## Neurospora crassa Sphingolipid long chain base-responsive protein LSP1 (NCU07495)

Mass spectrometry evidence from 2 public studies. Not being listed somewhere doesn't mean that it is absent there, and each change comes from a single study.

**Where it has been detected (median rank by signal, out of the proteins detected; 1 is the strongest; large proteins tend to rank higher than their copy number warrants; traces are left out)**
  conidia | #230 of 3600 (1 study)
  mycelium | #1700 of 3600 (1 study)
  cultured cells | #2400 of 3600 (1 study)